# Sus scrofa XP_003126145 (peptidyl-prolyl cis-trans isomerase FKBP11)

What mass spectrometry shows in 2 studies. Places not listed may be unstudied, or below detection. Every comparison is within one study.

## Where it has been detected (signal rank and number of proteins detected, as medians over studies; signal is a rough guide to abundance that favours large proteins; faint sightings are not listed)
adenohypophysis — rank 670 of 2600 (1 study)
liver — rank 770 of 1500 (1 study)

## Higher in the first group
adenohypophysis of 6-month-old pigs; GHR knockout vs wild type: 2.3x (n=4)